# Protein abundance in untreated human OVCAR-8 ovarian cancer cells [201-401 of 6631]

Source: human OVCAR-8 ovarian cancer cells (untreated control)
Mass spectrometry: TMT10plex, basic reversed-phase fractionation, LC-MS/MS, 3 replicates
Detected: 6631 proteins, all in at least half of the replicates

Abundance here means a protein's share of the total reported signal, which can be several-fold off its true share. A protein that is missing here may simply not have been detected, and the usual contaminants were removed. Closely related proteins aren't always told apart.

Gene name	Description	Abundance (%)
ABCF1	ATP-binding cassette sub-family F member 1	0.074
RPL3	Large ribosomal subunit protein uL3	0.074
EEF1A2	Elongation factor 1-alpha 2	0.074
GART	Trifunctional purine biosynthetic protein adenosine-3	0.073
SFPQ	Splicing factor, proline- and glutamine-rich	0.073
TUBB6	Tubulin beta-6 chain	0.073
TUBB8B/TUBB	Tubulin beta 8B	0.073
BTF3	Transcription factor BTF3	0.073
CLIC4	Chloride intracellular channel protein 4	0.072
KHSRP	Far upstream element-binding protein 2	0.072
CAD/CPS1	Multifunctional protein CAD	0.072
DDX1	ATP-dependent RNA helicase DDX1	0.072
EIF4B	Eukaryotic translation initiation factor 4B	0.072
SMC1A	Structural maintenance of chromosomes protein 1A	0.072
ETFA	Electron transfer flavoprotein subunit alpha, mitochondrial	0.072
DDX39B	Spliceosome RNA helicase DDX39B	0.072
SERBP1	SERPINE1 mRNA-binding protein 1	0.071
HMGB2	High mobility group protein B2	0.07
RPA1	Replication protein A 70 kDa DNA-binding subunit	0.07
HNRNPF	Heterogeneous nuclear ribonucleoprotein F	0.07
MTHFD1	C-1-tetrahydrofolate synthase, cytoplasmic	0.07
RPL10A	Large ribosomal subunit protein uL1	0.07
EEF1B2	Elongation factor 1-beta	0.07
EPB41L2	Band 4.1-like protein 2	0.069
EHD1	EH domain-containing protein 1	0.069
TMPO	Lamina-associated polypeptide 2, isoform alpha	0.069
SUPT16H	FACT complex subunit SPT16	0.069
RACK1	Small ribosomal subunit protein RACK1	0.068
CCT6A/CCT6B	T-complex protein 1 subunit zeta	0.068
NUP153	Nuclear pore complex protein Nup153	0.068
DCTN2	Dynactin subunit 2	0.068
PUF60	Poly(U)-binding-splicing factor PUF60	0.068
RCN1	Reticulocalbin-1	0.068
RPLP1	Large ribosomal subunit protein P1	0.067
ERP29	Endoplasmic reticulum resident protein 29	0.067
NCAPD2	Condensin complex subunit 1	0.067
RAB7A	Ras-related protein Rab-7a	0.067
SF3B1	Splicing factor 3B subunit 1	0.067
CAPN2	Calpain-2 catalytic subunit	0.066
ATL3	Atlastin-3	0.066
PSMA1	Proteasome subunit alpha type-1	0.066
DDX3X/DDX3Y	ATP-dependent RNA helicase DDX3X	0.066
RSL1D1	Ribosomal L1 domain-containing protein 1	0.066
PTBP1	Polypyrimidine tract-binding protein 1	0.066
COPB1	Coatomer subunit beta	0.066
PRRC2A	Protein PRRC2A	0.065
GTPBP4	GTP-binding protein 4	0.065
PLIN3	Perilipin-3	0.065
PSMD2	26S proteasome non-ATPase regulatory subunit 2	0.065
VDAC1	Non-selective voltage-gated ion channel VDAC1	0.065
DLAT	Dihydrolipoyllysine-residue acetyltransferase component of pyruvate dehydrogenase complex, mitochondrial	0.065
RTCB	RNA-splicing ligase RtcB homolog	0.065
HNRNPL	Heterogeneous nuclear ribonucleoprotein L	0.064
RARS1	Arginine--tRNA ligase, cytoplasmic	0.064
TCP1	T-complex protein 1 subunit alpha	0.064
NT5E	5'-nucleotidase	0.064
EFTUD2	116 kDa U5 small nuclear ribonucleoprotein component	0.064
ATP1A1/ATP1A2/ATP1A4	Sodium/potassium-transporting ATPase subunit alpha-1	0.064
TPM1	Tropomyosin alpha-1 chain	0.064
TXNRD1	Thioredoxin reductase 1, cytoplasmic	0.064
COPB2	Coatomer subunit beta'	0.064
RPL5	Large ribosomal subunit protein uL18	0.064
MARS1	Methionine--tRNA ligase, cytoplasmic	0.064
SARS1	Serine--tRNA ligase, cytoplasmic	0.064
EIF3B	Eukaryotic translation initiation factor 3 subunit B	0.063
CLIP1	CAP-Gly domain-containing linker protein 1	0.063
CALM2/CALM3/CALML3/…	Calmodulin-2	0.063
PSMC1	26S proteasome regulatory subunit 4	0.063
WDR1	WD repeat-containing protein 1	0.063
CNN1/CNN3	Calponin-1	0.063
H1-5	Histone H1.5	0.063
FBL	rRNA 2'-O-methyltransferase fibrillarin	0.063
LETM1	Mitochondrial proton/calcium exchanger protein	0.063
MACF1	Microtubule-actin cross-linking factor 1, isoforms 1/2/3/4/5	0.063
ARHGDIA	Rho GDP-dissociation inhibitor 1	0.062
SND1	Staphylococcal nuclease domain-containing protein 1	0.062
CLUH	Clustered mitochondria protein homolog	0.062
ATP5F1A	ATP synthase F(1) complex subunit alpha, mitochondrial	0.062
MCM3	DNA replication licensing factor MCM3	0.062
SLC3A2	Amino acid transporter heavy chain SLC3A2	0.062
NOP56	Nucleolar protein 56	0.061
PRRC2C	Protein PRRC2C	0.061
MSN	Moesin	0.06
YARS1	Tyrosine--tRNA ligase, cytoplasmic	0.06
GARS1	Glycine--tRNA ligase	0.06
RPS7	Small ribosomal subunit protein eS7	0.06
CALD1	Caldesmon	0.059
TCOF1	Treacle protein	0.059
VARS1	Valine--tRNA ligase	0.059
RUNDC3B/CKAP4	RUN domain-containing protein 3B	0.059
HNRNPUL2	Heterogeneous nuclear ribonucleoprotein U-like protein 2	0.059
SF3B2	Splicing factor 3B subunit 2	0.059
CDV3	Protein CDV3 homolog	0.058
PPM1G	Protein phosphatase 1G	0.058
CAST	Calpastatin	0.058
EIF3D	Eukaryotic translation initiation factor 3 subunit D	0.058
ANLN	Anillin	0.058
C1QBP	Complement component 1 Q subcomponent-binding protein, mitochondrial	0.058
LARP1	La-related protein 1	0.058
RPS5	Small ribosomal subunit protein uS7	0.057
TXNDC5	Thioredoxin domain-containing protein 5	0.057
RPS19	Small ribosomal subunit protein eS19	0.057
SF3B3	Splicing factor 3B subunit 3	0.057
MATR3	Matrin-3	0.057
RPL11	Large ribosomal subunit protein uL5	0.057
IARS1	Isoleucine--tRNA ligase, cytoplasmic	0.057
PTGES3	Prostaglandin E synthase 3	0.057
USP7	Ubiquitin carboxyl-terminal hydrolase 7	0.057
GOT2	Aspartate aminotransferase, mitochondrial	0.056
SF3A1	Splicing factor 3A subunit 1	0.056
ATP2A1/ATP2A2	Sarcoplasmic/endoplasmic reticulum calcium ATPase 1	0.056
CAP1	Adenylyl cyclase-associated protein 1	0.056
EIF2S2	Eukaryotic translation initiation factor 2 subunit 2	0.056
DCTN1	Dynactin subunit 1	0.056
HNRNPA3	Heterogeneous nuclear ribonucleoprotein A3	0.056
TRIO	Triple functional domain protein	0.056
COPG1	Coatomer subunit gamma-1	0.056
SAFB	Scaffold attachment factor B1	0.056
IMMT	MICOS complex subunit MIC60	0.055
CS	Citrate synthase, mitochondrial	0.055
SMC4	Structural maintenance of chromosomes protein 4	0.055
RPL8	Large ribosomal subunit protein uL2	0.055
UGGT1	UDP-glucose:glycoprotein glucosyltransferase 1	0.055
PEBP1	Phosphatidylethanolamine-binding protein 1	0.055
DDRGK1	DDRGK domain-containing protein 1	0.055
PRMT1/PRMT8	Protein arginine N-methyltransferase 1	0.055
KPNA2	Importin subunit alpha-1	0.055
LONP1	Lon protease homolog, mitochondrial	0.054
SKP1	S-phase kinase-associated protein 1	0.054
MYL12A/MYL12B	Myosin regulatory light chain 12A	0.054
USP14	Ubiquitin carboxyl-terminal hydrolase 14	0.054
SHMT2	Serine hydroxymethyltransferase, mitochondrial	0.054
MCM5	DNA replication licensing factor MCM5	0.054
PTMA	Prothymosin alpha	0.054
AARS1	Alanine--tRNA ligase, cytoplasmic	0.054
PPA1	Inorganic pyrophosphatase	0.054
GMPS	GMP synthase [glutamine-hydrolyzing]	0.054
RPL23A	Large ribosomal subunit protein uL23	0.054
PSMD1	26S proteasome non-ATPase regulatory subunit 1	0.054
SMS	Spermine synthase	0.054
SMARCA5	SWI/SNF-related matrix-associated actin-dependent regulator of chromatin subfamily A member 5	0.053
ABCE1	ATP-binding cassette sub-family E member 1	0.053
DHX15	ATP-dependent RNA helicase DHX15	0.053
HDGFL1/HDGF	Hepatoma-derived growth factor-like protein 1	0.053
HSD17B4	Peroxisomal multifunctional enzyme type 2	0.053
RPS3A	Small ribosomal subunit protein eS1	0.053
ACTR1A	Alpha-centractin	0.053
CLIC1	Chloride intracellular channel protein 1	0.053
RAP1B/RAP1BL	Ras-related protein Rap-1b	0.053
SEPTIN9	Septin-9	0.052
TPM2	Tropomyosin beta chain	0.052
CAPZA1	F-actin-capping protein subunit alpha-1	0.052
DBN1	Drebrin	0.052
SSRP1	FACT complex subunit SSRP1	0.052
TUBB8	Tubulin beta-8 chain	0.052
PDCD11	Protein RRP5 homolog	0.052
PSMC4	26S proteasome regulatory subunit 6B	0.052
CMPK1	UMP-CMP kinase	0.052
P4HA1	Prolyl 4-hydroxylase subunit alpha-1	0.052
SRRT	Serrate RNA effector molecule homolog	0.051
GPI	Glucose-6-phosphate isomerase	0.051
RPN1	Dolichyl-diphosphooligosaccharide--protein glycosyltransferase subunit 1	0.051
USO1	General vesicular transport factor p115	0.051
NSF	Vesicle-fusing ATPase	0.05
DNM2	Dynamin-2	0.05
HNRNPR	Heterogeneous nuclear ribonucleoprotein R	0.05
EIF4G2	Eukaryotic translation initiation factor 4 gamma 2	0.05
IGF2R	Cation-independent mannose-6-phosphate receptor	0.05
YWHAB	14-3-3 protein beta/alpha	0.05
RPL24	Large ribosomal subunit protein eL24	0.05
ESYT1	Extended synaptotagmin-1	0.049
FH	Fumarate hydratase, mitochondrial	0.049
MYBBP1A	Myb-binding protein 1A	0.049
CACYBP	Calcyclin-binding protein	0.049
RAI14	Ankycorbin	0.049
RPL6	Large ribosomal subunit protein eL6	0.049
UBA2	SUMO-activating enzyme subunit 2	0.049
CCAR2	Cell cycle and apoptosis regulator protein 2	0.049
UTRN/DRP2	Utrophin	0.049
MCM7	DNA replication licensing factor MCM7	0.049
WNK1	Serine/threonine-protein kinase WNK1	0.049
SETSIP/SET	Protein SETSIP	0.049
SYNE2	Nesprin-2	0.048
PDLIM1	PDZ and LIM domain protein 1	0.048
AP2B1	AP-2 complex subunit beta	0.048
ERC1	ELKS/Rab6-interacting/CAST family member 1	0.048
RAB14	Ras-related protein Rab-14	0.048
TFR2/TFRC	Transferrin receptor protein 2	0.048
BCLAF1	Bcl-2-associated transcription factor 1	0.048
DDAH1	N(G),N(G)-dimethylarginine dimethylaminohydrolase 1	0.048
PHB2	Prohibitin-2	0.048
VPS26A	Vacuolar protein sorting-associated protein 26A	0.048
PSMC3	26S proteasome regulatory subunit 6A	0.048
UAP1	UDP-N-acetylhexosamine pyrophosphorylase	0.048
LCP1/PLS3	Plastin-2	0.048
PRKCSH	Glucosidase 2 subunit beta	0.048
MRE11	Double-strand break repair protein MRE11	0.048
KIF6/KIF4A/KIF4B	Kinesin-like protein KIF6	0.047
PPP1R12A	Protein phosphatase 1 regulatory subunit 12A	0.047
ALDH18A1	Delta-1-pyrroline-5-carboxylate synthase	0.047
RAB1C/RAB1B	Putative Ras-related protein Rab-1C	0.047